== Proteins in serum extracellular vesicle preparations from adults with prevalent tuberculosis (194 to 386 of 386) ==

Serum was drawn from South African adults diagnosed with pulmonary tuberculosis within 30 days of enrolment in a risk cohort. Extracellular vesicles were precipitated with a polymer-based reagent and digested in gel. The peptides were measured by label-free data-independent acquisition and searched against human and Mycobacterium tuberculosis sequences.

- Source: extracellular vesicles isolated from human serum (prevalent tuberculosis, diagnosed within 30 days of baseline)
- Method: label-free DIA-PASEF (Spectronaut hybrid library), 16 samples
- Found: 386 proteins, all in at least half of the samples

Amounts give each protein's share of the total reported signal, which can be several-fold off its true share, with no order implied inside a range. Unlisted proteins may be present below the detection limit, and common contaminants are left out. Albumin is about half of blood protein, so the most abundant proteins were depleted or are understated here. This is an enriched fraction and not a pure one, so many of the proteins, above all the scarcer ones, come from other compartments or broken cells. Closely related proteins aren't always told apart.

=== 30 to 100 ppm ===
ALDOA (Fructose-bisphosphate aldolase A): known location: cytoplasm and myofibril; ANXA2 (Annexin A2): known location: secreted and extracellular space; APMAP (Adipocyte plasma membrane-associated protein): known location: membrane; APOC1 (Apolipoprotein C-I): known location: secreted; APOC4 (Apolipoprotein C-IV): known location: secreted; ARG1 (Arginase-1): known location: cytoplasm and cytoplasmic granule; BCHE (Cholinesterase): known location: secreted; CAT (Catalase): known location: peroxisome; CD14 (Monocyte differentiation antigen CD14): known location: cell membrane and secreted; CETP (Cholesteryl ester transfer protein): known location: secreted; CFHR1 (Complement factor H-related protein 1): known location: secreted; CFHR5 (Complement factor H-related protein 5): known location: secreted.
CHL1 (Neural cell adhesion molecule L1-like protein): known location: cell membrane and secreted; CLEC3B (Tetranectin): known location: secreted; CNDP1 (Beta-Ala-His dipeptidase): known location: secreted; COMP (Cartilage oligomeric matrix protein): known location: secreted and extracellular space; CST3 (Cystatin-C): known location: secreted; ENO1 (Alpha-enolase): known location: cytoplasm and cell membrane; F13B (Coagulation factor XIII B chain): known location: secreted; F9 (Coagulation factor IX): known location: secreted; FCGBP (IgGFc-binding protein): known location: secreted; GAPDH (Glyceraldehyde-3-phosphate dehydrogenase): known location: cytoplasm and cytosol; GP5 (Platelet glycoprotein V): known location: membrane; GPX3 (Glutathione peroxidase 3): known location: secreted.
groEL1 (Chaperonin GroEL 1) from Mycobacterium tuberculosis: known location: cytoplasm; groES (Co-chaperonin GroES) from Mycobacterium tuberculosis: known location: cytoplasm; H2BC12/H2BC12L/H2BC5/… (Histone H2B type 1-K): known location: nucleus and chromosome; HBD (Hemoglobin subunit delta); HGFAC (Hepatocyte growth factor activator serine protease): known location: secreted; HLA-A (HLA class I histocompatibility antigen, A alpha chain): known location: cell membrane and endoplasmic reticulum; HSP90B1 (Endoplasmin): known location: endoplasmic reticulum and sarcoplasmic reticulum lumen; hspX (Alpha-crystallin) from Mycobacterium tuberculosis: known location: cytoplasm and secreted; IGHV2-26 (Immunoglobulin heavy variable 2-26): known location: secreted and cell membrane; IGLV2-33 (Probable non-functional immunoglobulin lambda variable 2-33): known location: secreted and cell membrane; IGLV4-60 (Immunoglobulin lambda variable 4-60): known location: secreted and cell membrane; LCP1 (Plastin-2): known location: cytoplasm and cytoskeleton.
LYZ (Lysozyme C): known location: secreted; MAN1A1 (Mannosyl-oligosaccharide 1,2-alpha-mannosidase IA): known location: Golgi; MASP1 (Mannan-binding lectin serine protease 1): known location: secreted; MBL2 (Mannose-binding protein C): known location: secreted; MMP9 (Matrix metalloproteinase-9): known location: secreted and extracellular space; NID1 (Nidogen-1): known location: secreted and extracellular space; NID2 (Nidogen-2): known location: secreted and extracellular space; NRP1 (Neuropilin-1): known location: secreted and mitochondrion; OLFM1 (Noelin): known location: secreted and synapse; PLXDC2 (Plexin domain-containing protein 2): known location: membrane; POSTN (Periostin): known location: Golgi and secreted; PROZ (Vitamin K-dependent protein Z): known location: secreted.
PTPRF (Receptor-type tyrosine-protein phosphatase F): known location: membrane; QSOX1 (Sulfhydryl oxidase 1): known location: Golgi and secreted; SAA2 (Serum amyloid A-2 protein): known location: secreted; SELL (L-selectin): known location: cell membrane; SSC5D (Soluble scavenger receptor cysteine-rich domain-containing protein SSC5D): known location: secreted and cytoplasm; TGFBI (Transforming growth factor-beta-induced protein ig-h3): known location: secreted and extracellular space; TNC (Tenascin): known location: secreted and extracellular space; tuf (Elongation factor Tu) from Mycobacterium tuberculosis: known location: cytoplasm; UBB/UBC/RPS27A/… (Polyubiquitin-B): known location: cytoplasm and nucleus; VASN (Vasorin): known location: membrane and secreted; VCAM1 (Vascular cell adhesion protein 1): known location: cell membrane and secreted.

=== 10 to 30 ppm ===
acpM (Meromycolate extension acyl carrier protein) from Mycobacterium tuberculosis: known location: cytoplasm; ACTN4 (Alpha-actinin-4): known location: nucleus and cytoplasm; ADAMTS13 (A disintegrin and metalloproteinase with thrombospondin motifs 13): known location: secreted; ADAMTSL4 (ADAMTS-like protein 4): known location: secreted and extracellular space; AHNAK (Neuroblast differentiation-associated protein AHNAK): known location: nucleus; ALDOB (Fructose-bisphosphate aldolase B): known location: cytoplasm and cytosol; ANGPTL3 (Angiopoietin-related protein 3): known location: secreted and cell projection; APLP2 (Amyloid beta precursor like protein 2): known location: cell membrane and nucleus; APP (Amyloid-beta precursor protein): known location: cell membrane and membrane.
ATRN (Attractin): known location: cell membrane and secreted; BPIFB1 (BPI fold-containing family B member 1): known location: secreted; BTD (Biotinidase): known location: secreted and extracellular space; CALU (Calumenin): known location: endoplasmic reticulum and Golgi; CDH1 (Cadherin-1): known location: cell junction and adherens junction; CDH13 (Cadherin-13): known location: cell membrane and cytoplasm; CFD (Complement factor D): known location: secreted; CFL1 (Cofilin-1): known location: nucleus and cytoplasm; CILP2 (Cartilage intermediate layer protein 2): known location: secreted and extracellular space.
CNTN1 (Contactin-1): known location: cell membrane; COL6A3 (Collagen alpha-3(VI) chain): known location: secreted and extracellular space; CORO1A (Coronin-1A): known location: cytoplasm and cytoskeleton; CTSD (Cathepsin D): known location: lysosome and melanosome; DBH (Dopamine beta-hydroxylase): known location: cytoplasmic vesicle and secretory vesicle lumen; DSG2 (Desmoglein-2): known location: cell membrane and cell junction; DSP (Desmoplakin): known location: cell junction and desmosome; EEF1A1/EEF1A1P5 (Elongation factor 1-alpha 1): known location: cytoplasm and nucleus; ENPP2 (Autotaxin): known location: secreted.
EVPL (Envoplakin): known location: cell junction and desmosome; EZR (Ezrin): known location: apical cell membrane and cell projection; F13A1 (Coagulation factor XIII A chain): known location: cytoplasm and secreted; FABP5 (Fatty acid-binding protein 5): known location: cytoplasm and nucleus; FCGR3B (Low affinity immunoglobulin gamma Fc region receptor III-B): known location: cell membrane and secreted; FGB (Fibrinogen beta chain): known location: secreted; FGG (Fibrinogen gamma chain): known location: secreted; FLNA (Filamin-A): known location: cytoplasm and cell cortex; FTL (Ferritin light chain): known location: cytoplasmic vesicle and autophagosome.
gap (Glyceraldehyde-3-phosphate dehydrogenase) from Mycobacterium tuberculosis: known location: cytoplasm; garA (Glycogen accumulation regulator GarA) from Mycobacterium tuberculosis; GGH (Gamma-glutamyl hydrolase): known location: secreted and extracellular space; GNPTG (N-acetylglucosamine-1-phosphotransferase subunit gamma): known location: secreted and Golgi; GP1BA (Platelet glycoprotein Ib alpha chain): known location: membrane; groEL2 (Chaperonin GroEL 2) from Mycobacterium tuberculosis: known location: secreted and capsule; GSS (Glutathione synthetase); H2AC4/H2AC11/H2AC7/… (Histone H2A type 1-B/E): known location: nucleus and chromosome; H4C1 (Histone H4): known location: nucleus and chromosome.
HLA-C (HLA class I histocompatibility antigen, C alpha chain): known location: cell membrane and endoplasmic reticulum; HSPA1A/HSPA1B (Heat shock 70 kDa protein 1A): known location: cytoplasm and nucleus; HSPA2 (Heat shock-related 70 kDa protein 2): known location: cytoplasm and cytoskeleton; HSPG2 (Basement membrane-specific heparan sulfate proteoglycan core protein): known location: secreted and extracellular space; ICAM1 (Intercellular adhesion molecule 1): known location: membrane; IGHV1-24 (Immunoglobulin heavy variable 1-24): known location: secreted and cell membrane; IGKV1-39/IGKV1D-39 (Immunoglobulin kappa variable 1-39): known location: secreted and cell membrane; IGLV5-52 (Immunoglobulin lambda variable 5-52): known location: secreted and cell membrane; IGLV6-57 (Immunoglobulin lambda variable 6-57): known location: secreted and cell membrane.
LDHA (L-lactate dehydrogenase A chain): known location: cytoplasm; LDHB (L-lactate dehydrogenase B chain): known location: cytoplasm and mitochondrion; LTBP1 (Latent-transforming growth factor beta-binding protein 1): known location: secreted and extracellular space; LTF (Lactotransferrin): known location: secreted and cytoplasmic granule; MAN2A1 (Alpha-mannosidase 2): known location: Golgi; MCAM (Cell surface glycoprotein MUC18): known location: membrane; MENT (Protein MENT): known location: secreted; MMP2 (72 kDa type IV collagenase): known location: secreted and extracellular space; MMRN1 (Multimerin-1): known location: secreted.
MPO (Myeloperoxidase): known location: lysosome; MSN (Moesin): known location: cell membrane and cytoplasm; NCAM1 (Neural cell adhesion molecule 1): known location: cell membrane and secreted; P4HB (Protein disulfide-isomerase): known location: endoplasmic reticulum and melanosome; PCSK9 (Proprotein convertase subtilisin/kexin type 9): known location: cytoplasm and secreted; PCYOX1 (Prenylcysteine oxidase 1): known location: lysosome; PDIA3 (Protein disulfide-isomerase A3): known location: endoplasmic reticulum and melanosome; PKM (Pyruvate kinase PKM): known location: cytoplasm and nucleus; PLS3 (Plastin-3): known location: cytoplasm.
PON3 (Serum paraoxonase/lactonase 3): known location: secreted and extracellular space; PRDX1 (Peroxiredoxin-1): known location: cytoplasm and melanosome; PRDX2 (Peroxiredoxin-2): known location: cytoplasm; PROC (Vitamin K-dependent protein C): known location: secreted and Golgi; PSMA1 (Proteasome subunit alpha type-1): known location: cytoplasm and nucleus; PTPRJ (Receptor-type tyrosine-protein phosphatase eta): known location: cell membrane and cell projection; PTPRS (Receptor-type tyrosine-protein phosphatase S): known location: cell membrane and cell projection; rplL (Large ribosomal subunit protein bL12) from Mycobacterium tuberculosis; S100A8 (Protein S100-A8): known location: secreted and cytoplasm.
S100A9 (Protein S100-A9): known location: secreted and cytoplasm; SERPINA7 (Thyroxine-binding globulin): known location: secreted; SHBG (Sex hormone-binding globulin): known location: secreted; SOD3 (Extracellular superoxide dismutase [Cu-Zn]): known location: secreted and extracellular space; SPP2 (Secreted phosphoprotein 24): known location: secreted; TPM4 (Tropomyosin alpha-4 chain): known location: cytoplasm and cytoskeleton; TUBA1B/TUBA1A/TUBA1C (Tubulin alpha-1B chain): known location: cytoplasm and cytoskeleton; TXN (Thioredoxin): known location: nucleus and cytoplasm; VCL (Vinculin): known location: cell membrane and cell junction.

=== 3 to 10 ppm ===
ABI3BP (Target of Nesh-SH3): known location: secreted; acn (Aconitate hydratase A) from Mycobacterium tuberculosis; ANXA1 (Annexin A1): known location: nucleus and cytoplasm; CA1 (Carbonic anhydrase 1): known location: cytoplasm; CALR (Calreticulin): known location: endoplasmic reticulum and cytoplasm; CKM (Creatine kinase M-type): known location: cytoplasm; CTSG (Cathepsin G): known location: cell membrane and cytoplasmic granule; DMKN (Dermokine): known location: secreted; esxB (ESAT-6-like protein EsxB) from Mycobacterium tuberculosis: known location: secreted and cell wall; etfB (Electron transfer flavoprotein subunit beta) from Mycobacterium tuberculosis; GGCT (Gamma-glutamylcyclotransferase); GLIPR2 (Golgi-associated plant pathogenesis-related protein 1): known location: Golgi; HSPA8 (Heat shock cognate 71 kDa protein): known location: cytoplasm and melanosome; HSPB1 (Heat shock protein beta-1): known location: cytoplasm and nucleus; hupB (DNA-binding protein HupB) from Mycobacterium tuberculosis: known location: cytoplasm and nucleoid; IGHV2-5 (Immunoglobulin heavy variable 2-5): known location: secreted and cell membrane; JUP (Junction plakoglobin): known location: cell junction and adherens junction; KRT19 (Keratin, type I cytoskeletal 19); LAMB1 (Laminin subunit beta-1): known location: secreted and extracellular space; LAMC1 (Laminin subunit gamma-1): known location: secreted and extracellular space; LGALS7 (Galectin-7): known location: cytoplasm and nucleus; LRP1 (Prolow-density lipoprotein receptor-related protein 1): known location: cell membrane and membrane; MYH14 (Myosin-14); MYH9 (Myosin-9): known location: cytoplasm and cytoskeleton; NEO1 (Neogenin): known location: cell membrane; PGAM1 (Phosphoglycerate mutase 1); PGK1 (Phosphoglycerate kinase 1): known location: cytoplasm and cytosol; PPIA (Peptidyl-prolyl cis-trans isomerase A): known location: cytoplasm and secreted; rpsQ (Small ribosomal subunit protein uS17) from Mycobacterium tuberculosis.
Rv1211 (Conserved protein) from Mycobacterium tuberculosis; SPARCL1 (SPARC-like protein 1): known location: secreted and extracellular space; TKT (Transketolase); TLN1 (Talin-1): known location: cell projection and ruffle membrane; TPM3 (Tropomyosin alpha-3 chain): known location: cytoplasm and cytoskeleton; TUBB (Tubulin beta chain): known location: cytoplasm and cytoskeleton; TYMP (Thymidine phosphorylase); YWHAB (14-3-3 protein beta/alpha): known location: cytoplasm and melanosome; YWHAZ (14-3-3 protein zeta/delta): known location: cytoplasm and melanosome.

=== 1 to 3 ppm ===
ANTXR2 (Anthrax toxin receptor 2): known location: cell membrane and endoplasmic reticulum; CD109 (CD109 antigen): known location: cell membrane; EEF2 (Elongation factor 2): known location: cytoplasm and nucleus; HSP90AB1 (Heat shock protein HSP 90-beta): known location: cytoplasm and melanosome; PPL (Periplakin): known location: cell junction and desmosome; SOD2 (Superoxide dismutase [Mn], mitochondrial): known location: mitochondrion.